**Oryza sativa Aldo/keto reductase family protein (OSJNBb0007E22.16) [A0A0N7KHM8]**

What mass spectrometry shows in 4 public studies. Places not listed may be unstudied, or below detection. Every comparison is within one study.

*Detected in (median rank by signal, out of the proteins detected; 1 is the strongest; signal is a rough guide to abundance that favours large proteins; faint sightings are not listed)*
• leaf | #1100 of 7800 (3 studies, 190 to 4900)
• seedling | #810 of 4200 (1 study)
• seed | #3900 of 6000 (1 study)